# hp1bp3 Heterochromatin protein 1-binding protein 3 in Danio rerio

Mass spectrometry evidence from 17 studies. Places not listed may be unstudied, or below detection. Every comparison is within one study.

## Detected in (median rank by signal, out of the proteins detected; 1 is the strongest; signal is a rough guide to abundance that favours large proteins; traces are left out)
* larva	rank 74 of 3700 (2 studies, 65 to 84)
* embryo	rank 190 of 4600 (2 studies)
* liver	rank 490 of 5200 (1 study)
* PAC2 cells	rank 550 of 6400 (1 study)
* telencephalon	rank 80 of 130 (1 study)
* ventricle	rank 600 of 5000 (1 study)
* atrium	rank 650 of 5300 (1 study)
* endothelial cells	rank 400 of 2000 (1 study)
* sperm	rank 720 of 4700 (1 study)
* eye	rank 450 of 1700 (2 studies, 250 to 640)
* larval trunk	rank 860 of 5700 (1 study)
* heart	rank 580 of 1200 (1 study)
* gastrointestinal tract	rank 770 of 1700 (1 study)
* testis	rank 660 of 1100 (1 study)

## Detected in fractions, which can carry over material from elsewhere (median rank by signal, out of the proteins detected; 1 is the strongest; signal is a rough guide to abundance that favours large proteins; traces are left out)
* retina photoreceptors, outer segments	rank 220 of 1000 (1 study)

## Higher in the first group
* day 14 (stationary phase) vs day 8 (exponential phase) — zebrafish PAC2 embryonic cell line cultured cells — 1.8x (n=4)
* day 28 (late stationary phase) vs day 4 (early exponential phase) — zebrafish PAC2 embryonic cell line cultured cells — 3.8x (n=3)
* day 18 (early stationary phase) vs day 7 (mid-exponential phase) — zebrafish PAC2 embryonic cell line cultured cells — 2.6x (n=3)

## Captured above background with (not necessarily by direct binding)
* fully decellularized vs native whole ventricles — ventricles of adult zebrafish hearts — 2x (n=3)